Bacillus subtilis cmk – Cytidylate kinase

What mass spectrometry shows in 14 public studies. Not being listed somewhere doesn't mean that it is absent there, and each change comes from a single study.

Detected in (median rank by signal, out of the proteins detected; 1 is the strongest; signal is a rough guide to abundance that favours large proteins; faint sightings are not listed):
spores and germinating cells	rank 200 of 1500 (1 study)
cultured cells	rank 320 of 1600 (9 studies, middle half 260 to 360)
pellicle biofilm	rank 500 of 2500 (1 study)
spores	rank 450 of 1500 (2 studies, 290 to 620)

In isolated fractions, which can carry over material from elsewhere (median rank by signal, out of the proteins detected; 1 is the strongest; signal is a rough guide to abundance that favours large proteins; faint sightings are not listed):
cultured cells, cytosol	rank 140 of 1100 (1 study)

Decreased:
3% ethanol (60 min) vs untreated, in stressosome deletion strain — Bacillus subtilis PY79 cells with clean deletion of rsbRA-rsbS and all other stressosome components — 1.6-fold (n=3)
32 h vs 8 h of biofilm growth — pellicle biofilm of Bacillus subtilis NCIB 3610 — 1.6-fold (n=3)